Title: Sus scrofa E3 ubiquitin-protein ligase (HECTD1)

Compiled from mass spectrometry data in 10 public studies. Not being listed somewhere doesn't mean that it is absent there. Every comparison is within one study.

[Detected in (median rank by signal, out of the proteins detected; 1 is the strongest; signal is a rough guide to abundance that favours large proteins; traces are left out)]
pancreatic ductal organoids — no. 2300 of 8300 (1 study)
left atrium — no. 1900 of 5200 (1 study)
left ventricle — no. 1900 of 5000 (1 study)
right ventricle — no. 2000 of 5000 (1 study)
right atrium — no. 2100 of 5200 (1 study)
pituitary gland — no. 2400 of 6400 (1 study)
heart left ventricle — no. 2100 of 3500 (1 study)
anterior pituitary cells — no. 3000 of 6400 (1 study)
longissimus dorsi muscle — no. 2900 of 5100 (1 study)
lung — no. 3400 of 6100 (1 study)
endometrium — no. 3400 of 5100 (1 study)
liver — no. 3800 of 5600 (1 study)
pancreas — no. 4200 of 6000 (1 study)